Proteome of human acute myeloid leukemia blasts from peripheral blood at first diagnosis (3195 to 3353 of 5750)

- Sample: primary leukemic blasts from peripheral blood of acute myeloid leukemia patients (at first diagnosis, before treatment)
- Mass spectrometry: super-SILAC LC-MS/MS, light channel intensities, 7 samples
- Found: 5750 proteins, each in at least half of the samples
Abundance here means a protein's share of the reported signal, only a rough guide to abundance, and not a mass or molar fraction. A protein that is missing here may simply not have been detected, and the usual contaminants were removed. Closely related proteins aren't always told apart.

| Rank | Gene name | Accession | Protein | Abundance (ppm) | Found in |
| --- | --- | --- | --- | --- | --- |
| 3195 | NT5C3A | Q9H0P0 | Cytosolic 5'-nucleotidase 3A | 13 | 7/7 |
| 3196 | MGLL | Q99685 | Monoglyceride lipase | 13 | 6/7 |
| 3197 | ZNF622 | Q969S3 | Cytoplasmic 60S subunit biogenesis factor ZNF622 | 13 | 7/7 |
| 3198 | PITPNA | Q00169 | Phosphatidylinositol transfer protein alpha isoform | 13 | 7/7 |
| 3199 | SPNS1 | Q9H2V7 | Protein spinster homolog 1 | 13 | 7/7 |
| 3200 | DPYD | Q12882 | Dihydropyrimidine dehydrogenase [NADP(+)] | 13 | 7/7 |
| 3201 | NDUFB6 | O95139 | NADH dehydrogenase [ubiquinone] 1 beta subcomplex subunit 6 | 13 | 7/7 |
| 3202 | HMGA1 | P17096 | High mobility group protein HMG-I/HMG-Y | 13 | 7/7 |
| 3203 | MRRF | Q96E11 | Ribosome-recycling factor, mitochondrial | 13 | 7/7 |
| 3204 | RGPD3 | A6NKT7 | RanBP2-like and GRIP domain-containing protein 3 | 13 | 7/7 |
| 3205 | COX15 | Q7KZN9 | Heme A synthase COX15 | 13 | 7/7 |
| 3206 | B3GAT3 | O94766 | Galactosylgalactosylxylosylprotein 3-beta-glucuronosyltransferase 3 | 13 | 7/7 |
| 3207 | QTRT1 | Q9BXR0 | Queuine tRNA-ribosyltransferase catalytic subunit 1 | 13 | 7/7 |
| 3208 | ARHGAP30 | Q7Z6I6 | Rho GTPase-activating protein 30 | 13 | 7/7 |
| 3209 | CD84 | Q9UIB8 | SLAM family member 5 | 13 | 7/7 |
| 3210 | PCF11 | O94913 | Pre-mRNA cleavage complex 2 protein Pcf11 | 13 | 7/7 |
| 3211 | SLC39A11 | Q8N1S5 | Zinc transporter ZIP11 | 13 | 7/7 |
| 3212 | NUDCD2 | Q8WVJ2 | NudC domain-containing protein 2 | 13 | 7/7 |
| 3213 | ERCC2 | P18074 | General transcription and DNA repair factor IIH helicase subunit XPD | 13 | 7/7 |
| 3214 | GMPR | P36959 | GMP reductase 1 | 13 | 5/7 |
| 3215 | MCMBP | Q9BTE3 | Mini-chromosome maintenance complex-binding protein | 13 | 7/7 |
| 3216 | TPSAB1/TPSB2 | Q15661 | Tryptase alpha/beta-1 | 13 | 5/7 |
| 3217 | DIP2B | Q9P265 | Disco-interacting protein 2 homolog B | 13 | 7/7 |
| 3218 | TMED1 | Q13445 | Transmembrane emp24 domain-containing protein 1 | 13 | 7/7 |
| 3219 | CFDP1 | Q9UEE9 | Craniofacial development protein 1 | 13 | 7/7 |
| 3220 | SHC1 | P29353 | SHC-transforming protein 1 | 13 | 7/7 |
| 3221 | PEX5 | P50542 | Peroxisomal targeting signal 1 receptor | 13 | 7/7 |
| 3222 | EXOC7 | Q9UPT5 | Exocyst complex component 7 | 13 | 7/7 |
| 3223 | GAMT | Q14353 | Guanidinoacetate N-methyltransferase | 13 | 7/7 |
| 3224 | ITGA6 | P23229 | Integrin alpha-6 | 13 | 7/7 |
| 3225 | CERT1 | Q9Y5P4 | Ceramide transfer protein | 13 | 7/7 |
| 3226 | SBNO1 | A3KN83 | Protein strawberry notch homolog 1 | 13 | 7/7 |
| 3227 | FMR1 | Q06787 | Fragile X messenger ribonucleoprotein 1 | 13 | 7/7 |
| 3228 | SCRIB | Q14160 | Protein scribble homolog | 13 | 7/7 |
| 3229 | AAR2 | Q9Y312 | Protein AAR2 homolog | 13 | 7/7 |
| 3230 | STRN4 | Q9NRL3 | Striatin-4 | 13 | 7/7 |
| 3231 | THNSL1 | Q8IYQ7 | Threonine synthase-like 1 | 13 | 7/7 |
| 3232 | PPP3R1 | P63098 | Calcineurin subunit B type 1 | 13 | 5/7 |
| 3233 | SCAF8 | Q9UPN6 | SR-related and CTD-associated factor 8 | 13 | 7/7 |
| 3234 | SLC16A3 | O15427 | Monocarboxylate transporter 4 | 13 | 7/7 |
| 3235 | KDM2A | Q9Y2K7 | Lysine-specific demethylase 2A | 13 | 7/7 |
| 3236 | COX20 | Q5RI15 | Cytochrome c oxidase assembly protein COX20, mitochondrial | 13 | 7/7 |
| 3237 | VRK3 | Q8IV63 | Serine/threonine-protein kinase VRK3 | 13 | 7/7 |
| 3238 | TIMM23/TIMM23B | O14925 | Mitochondrial import inner membrane translocase subunit Tim23 | 13 | 7/7 |
| 3239 | UBE2S | Q16763 | Ubiquitin-conjugating enzyme E2 S | 13 | 7/7 |
| 3240 | ARMCX3 | Q9UH62 | Armadillo repeat-containing X-linked protein 3 | 13 | 7/7 |
| 3241 | CCDC134 | Q9H6E4 | Coiled-coil domain-containing protein 134 | 13 | 7/7 |
| 3242 | ATP6AP1 | Q15904 | V-type proton ATPase subunit S1 | 13 | 7/7 |
| 3243 | NFYA | P23511 | Nuclear transcription factor Y subunit alpha | 13 | 7/7 |
| 3244 | MS4A3 | Q96HJ5 | Membrane-spanning 4-domains subfamily A member 3 | 13 | 6/7 |
| 3245 | INTS8 | Q75QN2 | Integrator complex subunit 8 | 13 | 7/7 |
| 3246 | ERGIC2 | Q96RQ1 | Endoplasmic reticulum-Golgi intermediate compartment protein 2 | 13 | 7/7 |
| 3247 | UHRF1 | Q96T88 | E3 ubiquitin-protein ligase UHRF1 | 13 | 7/7 |
| 3248 | HGH1 | Q9BTY7 | Protein HGH1 homolog | 13 | 7/7 |
| 3249 | NDUFB8 | O95169 | NADH dehydrogenase [ubiquinone] 1 beta subcomplex subunit 8, mitochondrial | 13 | 7/7 |
| 3250 | HSPA14 | Q0VDF9 | Heat shock 70 kDa protein 14 | 13 | 7/7 |
| 3251 | SCYL1 | Q96KG9 | N-terminal kinase-like protein | 13 | 7/7 |
| 3252 | UNC119 | Q13432 | Protein unc-119 homolog A | 13 | 6/7 |
| 3253 | CARD19 | Q96LW7 | Caspase recruitment domain-containing protein 19 | 13 | 7/7 |
| 3254 | ACY1 | Q03154 | Aminoacylase-1 | 13 | 7/7 |
| 3255 | RTN1 | Q16799 | Reticulon-1 | 13 | 6/7 |
| 3256 | ERGIC3 | Q9Y282 | Endoplasmic reticulum-Golgi intermediate compartment protein 3 | 13 | 7/7 |
| 3257 | NOB1 | Q9ULX3 | RNA-binding protein NOB1 | 13 | 7/7 |
| 3258 | CASP8 | Q14790 | Caspase-8 | 13 | 7/7 |
| 3259 | RPP40 | O75818 | Ribonuclease P protein subunit p40 | 13 | 7/7 |
| 3260 | DDX55 | Q8NHQ9 | ATP-dependent RNA helicase DDX55 | 13 | 7/7 |
| 3261 | ORC3 | Q9UBD5 | Origin recognition complex subunit 3 | 13 | 7/7 |
| 3262 | RALB | P11234 | Ras-related protein Ral-B | 13 | 7/7 |
| 3263 | PREX1 | Q8TCU6 | Phosphatidylinositol 3,4,5-trisphosphate-dependent Rac exchanger 1 protein | 13 | 7/7 |
| 3264 | HDAC3 | O15379 | Histone deacetylase 3 | 13 | 7/7 |
| 3265 | L2HGDH | Q9H9P8 | L-2-hydroxyglutarate dehydrogenase, mitochondrial | 13 | 7/7 |
| 3266 | CDK1 | P06493 | Cyclin-dependent kinase 1 | 13 | 7/7 |
| 3267 | MRC2 | Q9UBG0 | C-type mannose receptor 2 | 13 | 7/7 |
| 3268 | C2CD5 | Q86YS7 | C2 domain-containing protein 5 | 13 | 7/7 |
| 3269 | EFL1 | Q7Z2Z2 | Elongation factor-like GTPase 1 | 13 | 7/7 |
| 3270 | WIZ | O95785 | Protein Wiz | 13 | 7/7 |
| 3271 | WDR44 | Q5JSH3 | WD repeat-containing protein 44 | 13 | 6/7 |
| 3272 | TACC3 | Q9Y6A5 | Transforming acidic coiled-coil-containing protein 3 | 13 | 7/7 |
| 3273 | PCIF1 | Q9H4Z3 | mRNA (2'-O-methyladenosine-N(6)-)-methyltransferase | 13 | 7/7 |
| 3274 | GMPPA | Q96IJ6 | Mannose-1-phosphate guanylyltransferase regulatory subunit alpha | 12 | 7/7 |
| 3275 | BAK1 | Q16611 | Bcl-2 homologous antagonist/killer | 12 | 7/7 |
| 3276 | NAA50 | Q9GZZ1 | N-alpha-acetyltransferase 50 | 12 | 7/7 |
| 3277 | BRF1 | Q92994 | Transcription factor IIIB 90 kDa subunit | 12 | 7/7 |
| 3278 | SERPINE1 | P05121 | Plasminogen activator inhibitor 1 | 12 | 6/7 |
| 3279 | TPBG | Q13641 | Trophoblast glycoprotein | 12 | 6/7 |
| 3280 | FGFR1OP2 | Q9NVK5 | FGFR1 oncogene partner 2 | 12 | 7/7 |
| 3281 | QSOX1 | O00391 | Sulfhydryl oxidase 1 | 12 | 7/7 |
| 3282 | SRBD1 | Q8N5C6 | S1 RNA-binding domain-containing protein 1 | 12 | 7/7 |
| 3283 | ORC5 | O43913 | Origin recognition complex subunit 5 | 12 | 7/7 |
| 3284 | HSPBP1 | Q9NZL4 | Hsp70-binding protein 1 | 12 | 7/7 |
| 3285 | MTMR10 | Q9NXD2 | Myotubularin-related protein 10 | 12 | 6/7 |
| 3286 | ARFIP1 | P53367 | Arfaptin-1 | 12 | 7/7 |
| 3287 | HMGCS1 | Q01581 | Hydroxymethylglutaryl-CoA synthase, cytoplasmic | 12 | 7/7 |
| 3288 | ACAD10 | Q6JQN1 | Acyl-CoA dehydrogenase family member 10 | 12 | 7/7 |
| 3289 | FANCI | Q9NVI1 | Fanconi anemia group I protein | 12 | 7/7 |
| 3290 | CNOT11 | Q9UKZ1 | CCR4-NOT transcription complex subunit 11 | 12 | 7/7 |
| 3291 | UQCC1 | Q9NVA1 | Ubiquinol-cytochrome c reductase complex assembly factor 1 | 12 | 7/7 |
| 3292 | LSM14A | Q8ND56 | Protein LSM14 homolog A | 12 | 7/7 |
| 3293 | PDLIM7 | Q9NR12 | PDZ and LIM domain protein 7 | 12 | 7/7 |
| 3294 | C4A/C4B | P0C0L4 | Complement C4-A | 12 | 6/7 |
| 3295 | STAMBP | O95630 | STAM-binding protein | 12 | 7/7 |
| 3296 | WNK1 | Q9H4A3 | Serine/threonine-protein kinase WNK1 | 12 | 7/7 |
| 3297 | EFR3A | Q14156 | Protein EFR3 homolog A | 12 | 7/7 |
| 3298 | ASS1 | P00966 | Argininosuccinate synthase | 12 | 7/7 |
| 3299 | UIMC1 | Q96RL1 | BRCA1-A complex subunit RAP80 | 12 | 7/7 |
| 3300 | VCPIP1 | Q96JH7 | Deubiquitinating protein VCPIP1 | 12 | 7/7 |
| 3301 | NOL7 | Q9UMY1 | U3 small nucleolar RNA-associated protein NOL7 | 12 | 7/7 |
| 3302 | PWP1 | Q13610 | Periodic tryptophan protein 1 homolog | 12 | 7/7 |
| 3303 | TRAM1 | Q15629 | Translocating chain-associated membrane protein 1 | 12 | 7/7 |
| 3304 | RIOX1 | Q9H6W3 | Ribosomal oxygenase 1 | 12 | 7/7 |
| 3305 | LRRC25 | Q8N386 | Leucine-rich repeat-containing protein 25 | 12 | 4/7 |
| 3306 | SLC25A19 | Q9HC21 | Mitochondrial thiamine pyrophosphate carrier | 12 | 7/7 |
| 3307 | NR3C1 | P04150 | Glucocorticoid receptor | 12 | 7/7 |
| 3308 | ABHD17A | Q96GS6 | Alpha/beta hydrolase domain-containing protein 17A | 12 | 5/7 |
| 3309 | ZNF813 | Q6ZN06 | Zinc finger protein 813 | 12 | 7/7 |
| 3310 | TMEM70 | Q9BUB7 | Transmembrane protein 70, mitochondrial | 12 | 7/7 |
| 3311 | GMPPB | Q9Y5P6 | Mannose-1-phosphate guanylyltransferase catalytic subunit beta | 12 | 7/7 |
| 3312 | KCTD12 | Q96CX2 | BTB/POZ domain-containing protein KCTD12 | 12 | 7/7 |
| 3313 | CNOT3 | O75175 | CCR4-NOT transcription complex subunit 3 | 12 | 7/7 |
| 3314 | ASPSCR1 | Q9BZE9 | Tether containing UBX domain for GLUT4 | 12 | 7/7 |
| 3315 | AASDHPPT | Q9NRN7 | L-aminoadipate-semialdehyde dehydrogenase-phosphopantetheinyl transferase | 12 | 7/7 |
| 3316 | PNPO | Q9NVS9 | Pyridoxine-5'-phosphate oxidase | 12 | 7/7 |
| 3317 | GHDC | Q8N2G8 | GH3 domain-containing protein | 12 | 7/7 |
| 3318 | NFYB | P25208 | Nuclear transcription factor Y subunit beta | 12 | 7/7 |
| 3319 | AUP1 | Q9Y679 | Lipid droplet-regulating VLDL assembly factor AUP1 | 12 | 7/7 |
| 3320 | LRWD1 | Q9UFC0 | Leucine-rich repeat and WD repeat-containing protein 1 | 12 | 7/7 |
| 3321 | ANAPC1 | Q9H1A4 | Anaphase-promoting complex subunit 1 | 12 | 7/7 |
| 3322 | RREB1 | Q92766 | Ras-responsive element-binding protein 1 | 12 | 7/7 |
| 3323 | DYSF | O75923 | Dysferlin | 12 | 4/7 |
| 3324 | DNAJC1 | Q96KC8 | DnaJ homolog subfamily C member 1 | 12 | 7/7 |
| 3325 | TMEM87A | Q8NBN3 | Transmembrane protein 87A | 12 | 7/7 |
| 3326 | ZNF740 | Q8NDX6 | Zinc finger protein 740 | 12 | 7/7 |
| 3327 | ACTR10 | Q9NZ32 | Actin-related protein 10 | 12 | 7/7 |
| 3328 | DHRS1 | Q96LJ7 | Dehydrogenase/reductase SDR family member 1 | 12 | 7/7 |
| 3329 | DDB2 | Q92466 | DNA damage-binding protein 2 | 12 | 7/7 |
| 3330 | SLC25A15 | Q9Y619 | Mitochondrial ornithine transporter 1 | 12 | 7/7 |
| 3331 | NUDT1 | P36639 | Oxidized purine nucleoside triphosphate hydrolase | 12 | 7/7 |
| 3332 | CTDSPL2 | Q05D32 | CTD small phosphatase-like protein 2 | 12 | 7/7 |
| 3333 | DCP1A | Q9NPI6 | mRNA-decapping enzyme 1A | 12 | 7/7 |
| 3334 | MAPK3 | P27361 | Mitogen-activated protein kinase 3 | 12 | 5/7 |
| 3335 | HERC4 | Q5GLZ8 | Probable E3 ubiquitin-protein ligase HERC4 | 12 | 6/7 |
| 3336 | LAIR1 | Q6GTX8 | Leukocyte-associated immunoglobulin-like receptor 1 | 12 | 7/7 |
| 3337 | SENP7 | Q9BQF6 | Sentrin-specific protease 7 | 12 | 6/7 |
| 3338 | SNX17 | Q15036 | Sorting nexin-17 | 12 | 7/7 |
| 3339 | ATAD2 | Q6PL18 | ATPase family AAA domain-containing protein 2 | 12 | 7/7 |
| 3340 | POLB | P06746 | DNA polymerase beta | 12 | 7/7 |
| 3341 | CMSS1 | Q9BQ75 | Protein CMSS1 | 12 | 7/7 |
| 3342 | PTP4A2 | Q12974 | Protein tyrosine phosphatase type IVA 2 | 12 | 7/7 |
| 3343 | DMXL2 | Q8TDJ6 | DmX-like protein 2 | 12 | 5/7 |
| 3344 | WIPI2 | Q9Y4P8 | WD repeat domain phosphoinositide-interacting protein 2 | 12 | 7/7 |
| 3345 | TAMM41 | Q96BW9 | Phosphatidate cytidylyltransferase, mitochondrial | 12 | 7/7 |
| 3346 | NHLRC2 | Q8NBF2 | NHL repeat-containing protein 2 | 12 | 7/7 |
| 3347 | DBR1 | Q9UK59 | Lariat debranching enzyme | 12 | 7/7 |
| 3348 | NCF2 | P19878 | Neutrophil cytosol factor 2 | 12 | 5/7 |
| 3349 | GID8 | Q9NWU2 | Glucose-induced degradation protein 8 homolog | 12 | 7/7 |
| 3350 | RPL37 | P61927 | Large ribosomal subunit protein eL37 | 12 | 6/7 |
| 3351 | HARS2 | P49590 | Histidine--tRNA ligase, mitochondrial | 12 | 7/7 |
| 3352 | IMP4 | Q96G21 | U3 small nucleolar ribonucleoprotein protein IMP4 | 12 | 7/7 |
| 3353 | JPT2 | Q9H910 | Jupiter microtubule associated homolog 2 | 12 | 7/7 |